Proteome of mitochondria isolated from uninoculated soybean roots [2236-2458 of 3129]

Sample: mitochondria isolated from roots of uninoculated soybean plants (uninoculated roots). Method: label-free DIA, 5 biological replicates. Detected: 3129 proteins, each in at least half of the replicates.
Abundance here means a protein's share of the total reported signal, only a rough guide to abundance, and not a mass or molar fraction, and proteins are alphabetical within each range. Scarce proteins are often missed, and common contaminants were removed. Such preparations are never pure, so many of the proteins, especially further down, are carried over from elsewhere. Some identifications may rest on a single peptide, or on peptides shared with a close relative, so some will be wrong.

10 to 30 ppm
Gene	Name	Matched species
5MMP	Metalloendoproteinase 5-MMP	Arabidopsis thaliana
AAAS	Aladin	Arabidopsis thaliana
AAE17	Probable acyl-activating enzyme 17, peroxisomal	Arabidopsis thaliana
AAO3	Abscisic-aldehyde oxidase	Arabidopsis thaliana
ABC1K3	Protein ACTIVITY OF BC1 COMPLEX KINASE 3, chloroplastic	Arabidopsis thaliana
ABCC3	ABC transporter C family member 3	Arabidopsis thaliana
ABCF3	ABC transporter F family member 3	Arabidopsis thaliana
ACBP4	Acyl-CoA-binding domain-containing protein 4	Arabidopsis thaliana
AERO1	Endoplasmic reticulum oxidoreductin-1	Arabidopsis thaliana
AGAL3	Alpha-galactosidase 3	Arabidopsis thaliana
AGD6	Probable ADP-ribosylation factor GTPase-activating protein AGD6	Arabidopsis thaliana
AGM1	Arabinogalactan O-methyltransferase 1	Arabidopsis thaliana
AIR9	187-kDa microtubule-associated protein AIR9	Arabidopsis thaliana
ALG11	GDP-Man:Man(3)GlcNAc(2)-PP-Dol alpha-1,2-mannosyltransferase	Arabidopsis thaliana
ALMT9	Aluminum-activated malate transporter 9	Arabidopsis thaliana
AMT1-1	Ammonium transporter 1 member 1	Arabidopsis thaliana
AP4M	AP-4 complex subunit mu	Arabidopsis thaliana
At1g10310	NADPH-dependent pterin aldehyde reductase	Arabidopsis thaliana
At1g12500	Probable sugar phosphate/phosphate translocator At1g12500	Arabidopsis thaliana
At1g20300	Pentatricopeptide repeat-containing protein At1g20300, mitochondrial	Arabidopsis thaliana
At1g54610	Probable serine/threonine-protein kinase At1g54610	Arabidopsis thaliana
At1g60420	Probable nucleoredoxin 1	Arabidopsis thaliana
At1g75140	Uncharacterized membrane protein At1g75140	Arabidopsis thaliana
At1g77060	Carboxyvinyl-carboxyphosphonate phosphorylmutase, chloroplastic	Arabidopsis thaliana
At1g77220	Protein LAZ1 homolog 1	Arabidopsis thaliana
At1g77840	Probable eukaryotic translation initiation factor 5-2	Arabidopsis thaliana
At1g79540	Pentatricopeptide repeat-containing protein At1g79540	Arabidopsis thaliana
At2g01600	Putative clathrin assembly protein At2g01600	Arabidopsis thaliana
At2g16250	Probable LRR receptor-like serine/threonine-protein kinase At2g16250	Arabidopsis thaliana
At3g03980	NADPH-dependent aldehyde reductase-like protein, chloroplastic	Arabidopsis thaliana
At4g17830	Acetylornithine deacetylase	Arabidopsis thaliana
At4g22990	SPX domain-containing membrane protein At4g22990	Arabidopsis thaliana
At5g35370	G-type lectin S-receptor-like serine/threonine-protein kinase At5g35370	Arabidopsis thaliana
At5g40670	Cystinosin homolog	Arabidopsis thaliana
At5g42850	Thioredoxin-like protein Clot	Arabidopsis thaliana
BEN1	Protein BRI1-5 ENHANCED 1	Arabidopsis thaliana
BLOS2	Biogenesis of lysosome-related organelles complex 1 subunit 2	Arabidopsis thaliana
C/VIF1	Cell wall / vacuolar inhibitor of fructosidase 1	Arabidopsis thaliana
CALS3	Callose synthase 3	Arabidopsis thaliana
CAP1	Cyclase-associated protein 1	Arabidopsis thaliana
CAS	Exportin-2	Arabidopsis thaliana
CDA1	Cytidine deaminase 1	Arabidopsis thaliana
CEL1	Endoglucanase 1	Persea americana
CINV2	Alkaline/neutral invertase CINV2	Arabidopsis thaliana
CIPK3	CBL-interacting serine/threonine-protein kinase 3	Arabidopsis thaliana
CKL11	Casein kinase 1-like protein 11	Arabidopsis thaliana
CLPP3	ATP-dependent Clp protease proteolytic subunit 3, chloroplastic	Arabidopsis thaliana
CLS	Cardiolipin synthase (CMP-forming)	Arabidopsis thaliana
CM1	Chorismate mutase 1, chloroplastic	Arabidopsis thaliana
CPK1	Calcium-dependent protein kinase 1	Arabidopsis thaliana
CUL1	Cullin-1	Arabidopsis thaliana
CYS5	Cysteine proteinase inhibitor 5	Arabidopsis thaliana
DEGP9	Protease Do-like 9	Arabidopsis thaliana
DHAR3	Glutathione S-transferase DHAR3, chloroplastic	Arabidopsis thaliana
EPS1	Protein ENHANCED PSEUDOMONAS SUSCEPTIBILITY 1	Arabidopsis thaliana
FLA7	Fasciclin-like arabinogalactan protein 7	Arabidopsis thaliana
FLXL1	Protein FLX-like 1	Arabidopsis thaliana
FTSH11	ATP-dependent zinc metalloprotease FTSH 11, chloroplastic/mitochondrial	Arabidopsis thaliana
FTSH8	ATP-dependent zinc metalloprotease FTSH 8, chloroplastic	Arabidopsis thaliana
FTSH9	ATP-dependent zinc metalloprotease FTSH 9, chloroplastic	Arabidopsis thaliana
GC5	Golgin candidate 5	Arabidopsis thaliana
GgCAS1	Cycloartenol synthase	Glycyrrhiza glabra
GHR1	LRR receptor-like serine/threonine-protein kinase GHR1	Arabidopsis thaliana
GILP	GSH-induced LITAF domain protein	Arabidopsis thaliana
GLR3.6	Glutamate receptor 3.6	Arabidopsis thaliana
GSNAP	Gamma-soluble NSF attachment protein	Arabidopsis thaliana
GXM3	Glucuronoxylan 4-O-methyltransferase 3	Arabidopsis thaliana
HMA4	Putative cadmium/zinc-transporting ATPase HMA4	Arabidopsis thaliana
HMGS	Hydroxymethylglutaryl-CoA synthase	Arabidopsis thaliana
infB	Translation initiation factor IF-2, chloroplastic	Rhodomonas salina
IPUT1	Inositol phosphorylceramide glucuronosyltransferase 1	Arabidopsis thaliana
IRX14	Beta-1,4-xylosyltransferase IRX14	Arabidopsis thaliana
KINB1	SNF1-related protein kinase regulatory subunit beta-1	Arabidopsis thaliana
KTI1	Kunitz-type trypsin inhibitor KTI1	Glycine max
LIF2	Heterogeneous nuclear ribonucleoprotein Q	Arabidopsis thaliana
LSM6A	Sm-like protein LSM6A	Arabidopsis thaliana
MFP1	MAR-binding filament-like protein 1	Arabidopsis thaliana
mnmE	Probable tRNA modification GTPase MnmE	Cyanidium caldarium
mnmE	Probable tRNA modification GTPase MnmE	Cyanidioschyzon merolae
MTERF4	Transcription termination factor MTERF4, chloroplastic	Arabidopsis thaliana
MTERF9	Transcription termination factor MTERF9, chloroplastic	Arabidopsis thaliana
MTHFR2	Methylenetetrahydrofolate reductase (NADH) 2	Arabidopsis thaliana
MTM1	Mitochondrial carrier protein MTM1	Arabidopsis thaliana
MVD2	Diphosphomevalonate decarboxylase MVD2, peroxisomal	Arabidopsis thaliana
NHX2	Sodium/hydrogen exchanger 2	Arabidopsis thaliana
NLP2	Deaminated glutathione amidase, chloroplastic/cytosolic	Arabidopsis thaliana
NRT2.1	High-affinity nitrate transporter 2.1	Oryza sativa
NUDT17	Nudix hydrolase 17, mitochondrial	Arabidopsis thaliana
O04893	Alpha-glucosidase	Spinacia oleracea
Os02g0460200	Flowering-promoting factor 1-like protein 3	Oryza sativa
Os09g0505700	Ribulose-phosphate 3-epimerase, cytoplasmic isoform	Oryza sativa
P48490	Serine/threonine-protein phosphatase PP1	Phaseolus vulgaris
P52578	Isoflavone reductase homolog	Solanum tuberosum
P52780	Glutamine--tRNA ligase	Lupinus luteus
P55143	Glutaredoxin	Ricinus communis
PAO	Pheophorbide a oxygenase, chloroplastic	Arabidopsis thaliana
PAP22	Purple acid phosphatase 22	Arabidopsis thaliana
PBD1	Proteasome subunit beta type-2-A	Arabidopsis thaliana
PCMP-E45	Pentatricopeptide repeat-containing protein At4g38010	Arabidopsis thaliana
PCS1	Glutathione gamma-glutamylcysteinyltransferase 1	Lotus japonicus
PDC1	Pyruvate decarboxylase 1	Pisum sativum
PER21	Peroxidase 21	Arabidopsis thaliana
PER52	Peroxidase 52	Arabidopsis thaliana
PFK3	ATP-dependent 6-phosphofructokinase 3	Arabidopsis thaliana
PHF1	SEC12-like protein 1	Arabidopsis thaliana
PHO1	Alpha-1,4 glucan phosphorylase L isozyme, chloroplastic/amyloplastic	Vicia faba
PIP2-7	Aquaporin PIP2-7	Arabidopsis thaliana
PLD1	Phospholipase D alpha 1	Carica papaya
PNC1	Cationic peroxidase 1	Arachis hypogaea
POPTR_0012s05040g	L-Ala-D/L-amino acid epimerase	Populus trichocarpa
POT3	Potassium transporter 3	Arabidopsis thaliana
PPD1	PsbP domain-containing protein 1, chloroplastic	Arabidopsis thaliana
PPT1	4-hydroxybenzoate polyprenyltransferase, mitochondrial	Arabidopsis thaliana
PRA1B3	PRA1 family protein B3	Arabidopsis thaliana
PRH	Pathogenesis-related homeodomain protein	Arabidopsis thaliana
PRK3	Pollen receptor-like kinase 3	Arabidopsis thaliana
PUMP4	Mitochondrial uncoupling protein 4	Arabidopsis thaliana
PXG5	Probable peroxygenase 5	Arabidopsis thaliana
Q42806	Pyruvate kinase, cytosolic isozyme	Glycine max
QCT	Glutaminyl-peptide cyclotransferase	Arabidopsis thaliana
RCCR	Red chlorophyll catabolite reductase, chloroplastic	Arabidopsis thaliana
RCOM_1506700	Probable aspartyl aminopeptidase	Ricinus communis
RFS6	Probable galactinol--sucrose galactosyltransferase 6	Arabidopsis thaliana
RH24	DEAD-box ATP-dependent RNA helicase 24	Arabidopsis thaliana
RHF2A	E3 ubiquitin-protein ligase RHF2A	Arabidopsis thaliana
RNS2	Ribonuclease 2	Arabidopsis thaliana
RPE	Ribulose-phosphate 3-epimerase, chloroplastic	Spinacia oleracea
RPL10AA	Large ribosomal subunit protein uL1z	Arabidopsis thaliana
RPN5A	26S proteasome non-ATPase regulatory subunit 12 homolog A	Arabidopsis thaliana
RPP2B	Large ribosomal subunit protein P2y	Arabidopsis thaliana
rps17	Small ribosomal subunit protein uS17c	Thalassiosira pseudonana
RRP6L3	Protein RRP6-like 3	Arabidopsis thaliana
RUS1	Protein root UVB sensitive 1, chloroplastic	Arabidopsis thaliana
S-ACP-DES6	Stearoyl-[acyl-carrier-protein] 9-desaturase 6, chloroplastic	Arabidopsis thaliana
S6PDH	NADP-dependent D-sorbitol-6-phosphate dehydrogenase	Malus domestica
SAC9	Probable phosphoinositide phosphatase SAC9	Arabidopsis thaliana
SCAMP1	Secretory carrier-associated membrane protein 1	Arabidopsis thaliana
SCL33	Serine/arginine-rich SC35-like splicing factor SCL33	Arabidopsis thaliana
SCPL45	Serine carboxypeptidase-like 45	Arabidopsis thaliana
SCPL50	Serine carboxypeptidase-like 50	Arabidopsis thaliana
SHKA	Phospho-2-dehydro-3-deoxyheptonate aldolase 1, chloroplastic	Solanum tuberosum
SQD1	UDP-sulfoquinovose synthase, chloroplastic	Arabidopsis thaliana
SUMO1	Small ubiquitin-related modifier 1	Arabidopsis thaliana
TAAC	Thylakoid ADP,ATP carrier protein, chloroplastic	Arabidopsis thaliana
TGA21	TGACG-sequence-specific DNA-binding protein TGA-2.1	Nicotiana tabacum
TGD5	Protein TRIGALACTOSYLDIACYLGLYCEROL 5, chloroplastic	Arabidopsis thaliana
TIC22	Protein TIC 22, chloroplastic	Pisum sativum
TIP2-1	Aquaporin TIP2-1	Arabidopsis thaliana
TOL9	TOM1-like protein 9	Arabidopsis thaliana
TPL	Protein TOPLESS	Arabidopsis thaliana
TRN1	Transportin-1	Arabidopsis thaliana
TUBA2	Tubulin alpha-2 chain	Zea mays
U2AF65A	Splicing factor U2af large subunit A	Nicotiana plumbaginifolia
U2AF65B	Splicing factor U2af large subunit B	Oryza sativa
U2B''	U2 small nuclear ribonucleoprotein B''	Arabidopsis thaliana
UGT71K1	UDP-glycosyltransferase 71K1	Malus domestica
VAC14	Protein VAC14 homolog	Arabidopsis thaliana
VPS25	Vacuolar protein sorting-associated protein 25	Arabidopsis thaliana
VPS60-2	Vacuolar protein sorting-associated protein 60.2	Arabidopsis thaliana
WLIN2A	LIM domain-containing protein WLIM2a	Arabidopsis thaliana
YSL7	Probable metal-nicotianamine transporter YSL7	Arabidopsis thaliana

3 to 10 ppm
Gene	Name	Organism
A2SY66	Vicianin hydrolase	Vicia sativa
ABC1K8	Protein ACTIVITY OF BC1 COMPLEX KINASE 8, chloroplastic	Arabidopsis thaliana
AGC1-7	Serine/threonine-protein kinase AGC1-7	Arabidopsis thaliana
At3g10080	Germin-like protein subfamily 3 member 2	Arabidopsis thaliana
At5g12190	Splicing factor 3B subunit 6-like protein	Arabidopsis thaliana
At5g63710	Probable LRR receptor-like serine/threonine-protein kinase At5g63710	Arabidopsis thaliana
BAT2	1-acyl-sn-glycerol-3-phosphate acyltransferase BAT2, chloroplastic	Brassica napus
BETAA-AD	Beta-adaptin-like protein A	Arabidopsis thaliana
CAP10A	Chlorophyll a-b binding protein CP24 10A, chloroplastic	Solanum lycopersicum
CCS	Copper chaperone for superoxide dismutase, chloroplastic/cytosolic	Arabidopsis thaliana
CMDH	Malate dehydrogenase, cytoplasmic	Medicago sativa
CNR1	Cell number regulator 1	Zea mays
CYP86A1	Cytochrome P450 86A1	Arabidopsis thaliana
DEGP7	Protease Do-like 7	Arabidopsis thaliana
EHD1	EH domain-containing protein 1	Arabidopsis thaliana
FHY	Bifunctional riboflavin kinase/FMN phosphatase	Arabidopsis thaliana
FK	Delta(14)-sterol reductase	Arabidopsis thaliana
FTSZ1	Cell division protein FtsZ homolog 1, chloroplastic	Arabidopsis thaliana
GRP0.9	Glycine-rich cell wall structural protein 2	Oryza sativa
GRXS17	Monothiol glutaredoxin-S17	Arabidopsis thaliana
H2DH21	Cytochrome P450 CYP72A219	Panax ginseng
INT1	Inositol transporter 1	Arabidopsis thaliana
LOX1.1	Linoleate 9S-lipoxygenase	Lens culinaris
LOX6	Lipoxygenase 6, chloroplastic	Arabidopsis thaliana
MED9	Mediator of RNA polymerase II transcription subunit 9	Arabidopsis thaliana
MTV1	Protein MODIFIED TRANSPORT TO THE VACUOLE 1	Arabidopsis thaliana
NADP-ME4	NADP-dependent malic enzyme 4, chloroplastic	Arabidopsis thaliana
NUDT3	Nudix hydrolase 3	Arabidopsis thaliana
Os02g0636300	DEAD-box ATP-dependent RNA helicase 47A	Oryza sativa
P19683	31 kDa ribonucleoprotein, chloroplastic	Nicotiana sylvestris
P51820	Bifunctional dihydrofolate reductase-thymidylate synthase	Glycine max
PANK2	Pantothenate kinase 2	Arabidopsis thaliana
PCMP-H21	Pentatricopeptide repeat-containing protein At1g20230	Arabidopsis thaliana
PCMP-H53	Pentatricopeptide repeat-containing protein At4g33170	Arabidopsis thaliana
PEX3-2	Peroxisome biogenesis protein 3-2	Arabidopsis thaliana
POT12	Putative potassium transporter 12	Arabidopsis thaliana
PRP19	Pre-mRNA-processing factor 19	Oryza sativa
PSBQ	Oxygen-evolving enhancer protein 3, chloroplastic	Spinacia oleracea
RBL20	Rhomboid-like protein 20	Arabidopsis thaliana
RPL4	Large ribosomal subunit protein uL4c	Arabidopsis thaliana
RPL6	Large ribosomal subunit protein uL6c	Arabidopsis thaliana
RPP2B	Large ribosomal subunit protein P2B	Zea mays
RPS20A	Small ribosomal subunit protein uS10z/uS10x	Arabidopsis thaliana
SBP1	Selenium-binding protein 1	Arabidopsis thaliana
SCD2	Coiled-coil domain-containing protein SCD2	Arabidopsis thaliana
SFR2	Beta-glucosidase-like SFR2, chloroplastic	Oryza sativa
SPT6	Transcription elongation factor SPT6 homolog	Arabidopsis thaliana
SRP19	Signal recognition particle 19 kDa protein	Arabidopsis thaliana
TIC100	Protein TIC 100	Arabidopsis thaliana
TPR4	Topless-related protein 4	Arabidopsis thaliana
TUBA6	Tubulin alpha-6 chain	Zea mays
UBC2	Ubiquitin-conjugating enzyme E2 2	Medicago sativa
UBP13	Ubiquitin C-terminal hydrolase 13	Arabidopsis thaliana
UTR3	UDP-galactose/UDP-glucose transporter 3	Arabidopsis thaliana
VCINV	Acid beta-fructofuranosidase	Vicia faba
VPS11	Vacuolar protein-sorting-associated protein 11 homolog	Arabidopsis thaliana
WEL1	Protein WEAK CHLOROPLAST MOVEMENT UNDER BLUE LIGHT-like 1	Arabidopsis thaliana
XEG113	Arabinosyltransferase XEG113	Arabidopsis thaliana
XTHB	Probable xyloglucan endotransglucosylase/hydrolase protein B	Phaseolus angularis
YUC10	Probable indole-3-pyruvate monooxygenase YUCCA10	Arabidopsis thaliana
ZBP14	14 kDa zinc-binding protein	Zea mays
ZSD1	Zerumbone synthase	Zingiber zerumbet